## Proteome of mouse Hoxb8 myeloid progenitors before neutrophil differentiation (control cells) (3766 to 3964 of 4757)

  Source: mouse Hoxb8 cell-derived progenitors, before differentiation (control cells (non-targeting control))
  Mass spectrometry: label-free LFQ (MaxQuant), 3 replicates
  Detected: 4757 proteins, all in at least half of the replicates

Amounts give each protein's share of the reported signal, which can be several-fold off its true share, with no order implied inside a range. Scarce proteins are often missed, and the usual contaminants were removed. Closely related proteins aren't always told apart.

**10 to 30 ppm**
Symbol	Protein id	Protein
Aak1	Q3UHJ0	AP2-associated protein kinase 1
Abcb10	Q9JI39	ATP-binding cassette sub-family B member 10, mitochondrial
Actr5	Q80US4	Actin-related protein 5
Adprs	Q8CG72	ADP-ribosylhydrolase ARH3
Akap8l	Q9R0L7	A-kinase anchor protein 8-like
Akr1c13	Q8VC28	Aldo-keto reductase family 1 member C13
Alkbh7	Q9D6Z0	Alpha-ketoglutarate-dependent dioxygenase alkB homolog 7, mitochondrial
Ammecr1l/Ammecr1	Q8JZZ6	AMMECR1-like protein
Ap2s1	P62743	AP-2 complex subunit sigma
Armc6	Q8BNU0	Armadillo repeat-containing protein 6
Armc8	Q9DBR3	Armadillo repeat-containing protein 8
Armcx3	Q8BHS6	Armadillo repeat-containing X-linked protein 3
Arpc1a	Q9R0Q6	Actin-related protein 2/3 complex subunit 1A
Atad2b	E9Q166	ATPase family, AAA domain containing 2B
Bcl2l1	Q64373	Bcl-2-like protein 1
Bcs1l	Q9CZP5	Mitochondrial chaperone BCS1
Ccdc51	Q3URS9	Mitochondrial potassium channel
Ccdc86	Q9JJ89	Coiled-coil domain-containing protein 86
Cep55	Q8BT07	Centrosomal protein of 55 kDa
Cfap418	Q3UJP5	Cilia- and flagella-associated protein 418
Chek1	O35280	Serine/threonine-protein kinase Chk1
Chmp6	P0C0A3	Charged multivesicular body protein 6
Cmtr1	Q9DBC3	Cap-specific mRNA (nucleoside-2'-O-)-methyltransferase 1
Cog2	Q921L5	Conserved oligomeric Golgi complex subunit 2
Cog6	Q8R3I3	Conserved oligomeric Golgi complex subunit 6
Commd10	Q8JZY2	COMM domain-containing protein 10
Coq4	Q8BGB8	Ubiquinone biosynthesis protein COQ4 homolog, mitochondrial
Coq6	Q8R1S0	Ubiquinone biosynthesis monooxygenase COQ6, mitochondrial
Cpped1	Q8BFS6	Serine/threonine-protein phosphatase CPPED1
Ctu1	Q99J10	Cytoplasmic tRNA 2-thiolation protein 1
Cul4a	Q3TCH7	Cullin-4A
Dctd	Q8K2D6	Deoxycytidylate deaminase
Dctn3	Q9Z0Y1	Dynactin subunit 3
Ddx50	Q99MJ9	ATP-dependent RNA helicase DDX50
Dhodh	O35435	Dihydroorotate dehydrogenase (quinone), mitochondrial
Dhx33	Q80VY9	ATP-dependent RNA helicase DHX33
Dlgap5	Q8K4R9	Disks large-associated protein 5
Dna2	Q6ZQJ5	DNA replication ATP-dependent helicase/nuclease DNA2
Dscaml1	Q4VA61	Cell adhesion molecule DSCAML1
Eef1akmt1	Q9CY45	EEF1A lysine methyltransferase 1
Ep300	B2RWS6	Histone acetyltransferase p300
Ep400	Q8CHI8	E1A-binding protein p400
Erbin	Q80TH2	Erbin
Exoc3	Q6KAR6	Exocyst complex component 3
Fadd	Q61160	FAS-associated death domain protein
Fanci	Q8K368	Fanconi anemia group I protein homolog
Fbxo22	Q78JE5	F-box only protein 22
Flad1	Q8R123	FAD synthase
Fnbp4	Q6ZQ03	Formin-binding protein 4
Frmd4a	Q8BIE6	FERM domain-containing protein 4A
Fyb1	O35601	FYN-binding protein 1
Galnt2	Q6PB93	Polypeptide N-acetylgalactosaminyltransferase 2
Gga2	Q6P5E6	ADP-ribosylation factor-binding protein GGA2
Gga3	Q8BMI3	ADP-ribosylation factor-binding protein GGA3
Gimap9	G3X987	GTPase IMAP family member 9
Gm20441	G3UYJ7	glutathione transferase
Gmnn	O88513	Geminin
Golim4	Q8BXA1	Golgi integral membrane protein 4
Gpkow	Q56A08	G-patch domain and KOW motifs-containing protein
Gpn1	Q8VCE2	GPN-loop GTPase 1
Gpsm3	Q3U1Z5	G-protein-signaling modulator 3
Gramd4	Q8CB44	GRAM domain-containing protein 4
Grk6	O70293	G protein-coupled receptor kinase 6
Gtf3c3	Q3TMP1	General transcription factor IIIC, polypeptide 3
Haus3	Q8QZX2	HAUS augmin-like complex subunit 3
Haus5	Q9D786	HAUS augmin-like complex subunit 5
Heatr6	Q6P1G0	HEAT repeat-containing protein 6
Hectd3	Q3U487	E3 ubiquitin-protein ligase HECTD3
Helb	Q6NVF4	DNA helicase B
Hmga2	P52927	High mobility group protein HMGI-C
Hscb	Q8K3A0	Iron-sulfur cluster co-chaperone protein HscB
Hsf1	P38532	Heat shock factor protein 1
Htatip2	Q9Z2G9	Protein HTATIP2
Ift22	Q9DAI2	Intraflagellar transport protein 22 homolog
Ints8	Q80V86	Integrator complex subunit 8
Ipo8	Q7TMY7	Importin-8
Itpr2	Q9Z329	Inositol 1,4,5-trisphosphate-gated calcium channel ITPR2
Kat7	Q5SVQ0	Histone acetyltransferase KAT7
Kat8	Q9D1P2	Histone acetyltransferase KAT8
Kdm5c	P41230	Lysine-specific demethylase 5C
Kiaa2013	Q91X21	Uncharacterized protein KIAA2013
Kif23	E9Q5G3	Kinesin-like protein KIF23
Kifc1	Q9QWT9	Kinesin-like protein KIFC1
Knstrn	Q9D9Z1	Small kinetochore-associated protein
Lancl2	Q9JJK2	LanC-like protein 2
Lyrm4	Q8K215	LYR motif-containing protein 4
Mad2l1bp	Q9DCX1	MAD2L1-binding protein
Map4k5	Q8BPM2	Mitogen-activated protein kinase kinase kinase kinase 5
Med16	Q6PGF3	Mediator of RNA polymerase II transcription subunit 16
Mettl26	Q9DCS2	Methyltransferase-like 26
Mfn1	Q811U4	Mitofusin-1
Micall2	Q3TN34	MICAL-like protein 2
Micu1	Q8VCX5	Calcium uptake protein 1, mitochondrial
Micu2	Q8CD10	Calcium uptake protein 2, mitochondrial
Mllt1	Q9ERL0	Btk-PH-domain binding protein
Mllt3	A2AM29	Protein AF-9
Mrpl32	Q9DCI9	Large ribosomal subunit protein bL32m
Naa30	Q8CES0	N-alpha-acetyltransferase 30
Nadk	P58058	NAD kinase
Naglu	O88325	Alpha-N-acetylglucosaminidase
Napg	Q9CWZ7	Gamma-soluble NSF attachment protein
Nck2	O55033	Cytoplasmic protein NCK2
Ndc80	Q9D0F1	Kinetochore protein NDC80 homolog
Ndel1	Q9ERR1	Nuclear distribution protein nudE-like 1
Ndrg1	Q62433	Protein NDRG1
Ndufv3	Q3U422	NADH:ubiquinone oxidoreductase core subunit V3
Nhsl2	B1AXH1	NHS-like protein 2
Nsmce4a	G3XA30	Non-structural maintenance of chromosomes element 4
Nucb2	P81117	Nucleobindin-2
Nudcd3	Q8R1N4	NudC domain-containing protein 3
Nudt19	P11930	Acyl-coenzyme A diphosphatase NUDT19
Nuf2	Q99P69	Kinetochore protein Nuf2
Numb	Q9QZS3	Protein numb homolog
Orc5	Q9WUV0	Origin recognition complex subunit 5
Pacs1	Q8K212	Phosphofurin acidic cluster sorting protein 1
Pan3	Q640Q5	PAN2-PAN3 deadenylation complex subunit Pan3
Patl1	Q3TC46	Protein PAT1 homolog 1
Pdcl	Q9DBX2	Phosducin-like protein
Pex11b	Q9Z210	Peroxisomal membrane protein 11B
Pex13	Q9D0K1	Peroxisomal membrane protein PEX13
Pex5	O09012	Peroxisomal targeting signal 1 receptor
Pik3ap1	Q9EQ32	Phosphoinositide 3-kinase adapter protein 1
Pinx1	Q9CZX5	PIN2/TERF1-interacting telomerase inhibitor 1
Plekha2	Q9ERS5	Pleckstrin homology domain-containing family A member 2
Plekhf1	Q3TB82	Pleckstrin homology domain-containing family F member 1
Plxnc1	Q9QZC2	Plexin-C1
Polr2m	A0A3B2WBC6	Polymerase (RNA) II (DNA directed) polypeptide M
Psen1	P49769	Presenilin-1
Ptcd2	Q8R3K3	Pentatricopeptide repeat-containing protein 2, mitochondrial
Pten	O08586	Phosphatidylinositol 3,4,5-trisphosphate 3-phosphatase and dual-specificity protein phosphatase PTEN
Pxk	Q8BX57	PX domain-containing protein kinase-like protein
Q5EBG8	Q5EBG8	Uncharacterized protein C1orf50 homolog
Q8C708	Q8C708	Transmembrane protein C16orf54 homolog
Qrsl1	Q9CZN8	Glutamyl-tRNA(Gln) amidotransferase subunit A, mitochondrial
Rabep2	Q91WG2	Rab GTPase-binding effector protein 2
Rabggtb	P53612	Geranylgeranyl transferase type-2 subunit beta
Rai14	Q9EP71	Ankycorbin
Rapgef6	Q5NCJ0	Rap guanine nucleotide exchange factor (GEF) 6
Rassf5	Q5EBH1	Ras association domain-containing protein 5
Rbck1	Q9WUB0	RanBP-type and C3HC4-type zinc finger-containing protein 1
Rbm4b/Rbm4	Q8VE92	RNA-binding protein 4B
Rex1bd	Q9CYZ6	Required for excision 1-B domain-containing protein
Rmc1	Q8VC42	Regulator of MON1-CCZ1 complex
Rnasel	Q05921	2-5A-dependent ribonuclease
Runx1	Q03347	Runt-related transcription factor 1
Sap130	Q8BIH0	Histone deacetylase complex subunit SAP130
Scaf4	Q7TSH6	SR-related and CTD-associated factor 4
Scrn3	Q3TMH2	Secernin-3
Sec24a	Q3U2P1	Protein transport protein Sec24A
Sec24b	Q80ZX0	SEC24 homolog B, COPII coat complex component
Serinc1	Q9QZI8	Serine incorporator 1
Shoc2	O88520	Leucine-rich repeat protein SHOC-2
Sil1	Q9EPK6	Nucleotide exchange factor SIL1
Sipa1	P46062	Signal-induced proliferation-associated protein 1
Slc25a20	Q9Z2Z6	Mitochondrial carnitine/acylcarnitine carrier protein
Slc39a7	Q31125	Zinc transporter SLC39A7
Slc7a6os	Q7TPE5	Probable RNA polymerase II nuclear localization protein SLC7A6OS
Smarca2	Q6DIC0	SWI/SNF-related matrix-associated actin-dependent regulator of chromatin subfamily A member 2
Smpd2	O70572	Sphingomyelin phosphodiesterase 2
Snx18	Q91ZR2	Sorting nexin-18
Sp1	O89090	Transcription factor Sp1
Sp100	O35892	Nuclear autoantigen Sp-100
Specc1	Q5SXY1	Cytospin-B
Spin1	Q61142	Spindlin-1
Spns1	Q8R0G7	Protein spinster homolog 1
St14	P56677	Suppressor of tumorigenicity 14 protein homolog
Stambp	Q9CQ26	STAM-binding protein
Stk16	O88697	Serine/threonine-protein kinase 16
Stx16	Q8BVI5	Syntaxin-16
Stxbp1	O08599	Syntaxin-binding protein 1
Stxbp3	Q60770	Syntaxin-binding protein 3
Supt4h1b/Supt4h1a	Q9Z199	Transcription elongation factor SPT4-B
Taf12	Q8VE65	Transcription initiation factor TFIID subunit 12
Taf6	Q62311	Transcription initiation factor TFIID subunit 6
Terf2ip	Q91VL8	Telomeric repeat-binding factor 2-interacting protein 1
Tfdp1	Q08639	Transcription factor Dp-1
Thbs1	P35441	Thrombospondin-1
Tmed1	Q3V009	Transmembrane emp24 domain-containing protein 1
Tmt1a	Q8C6B0	Methyltransferase like 7A1
Tor1b	Q9ER41	Torsin-1B
Trabd	Q99JY4	TraB domain-containing protein
Trappc6b	Q9D289	Trafficking protein particle complex subunit 6B
Tspo	P50637	Translocator protein
Tssc4	Q9JHE7	U5 small nuclear ribonucleoprotein TSSC4
Tubgcp3	P58854	Gamma-tubulin complex component 3
Ube2o	Q6ZPJ3	(E3-independent) E2 ubiquitin-conjugating enzyme UBE2O
Usp3	Q91W36	Ubiquitin carboxyl-terminal hydrolase 3
Vps37b	Q8R0J7	Vacuolar protein sorting-associated protein 37B
Washc2	Q6PGL7	WASH complex subunit 2
Washc3	Q9CR27	WASH complex subunit 3
Washc5	Q8C2E7	WASH complex subunit 5
Wdr11	Q8K1X1	WD repeat-containing protein 11
Wdr55	Q9CX97	WD repeat-containing protein 55
Xpc	P51612	DNA repair protein complementing XP-C cells homolog
Xrcc1	Q60596	DNA repair protein XRCC1
Yipf3	Q3UDR8	Protein YIPF3
Ythdc1	E9Q5K9	YTH domain-containing protein 1
Zmym4	A2A791	Zinc finger MYM-type protein 4
Zng1	Q8VEH6	Zinc-regulated GTPase metalloprotein activator 1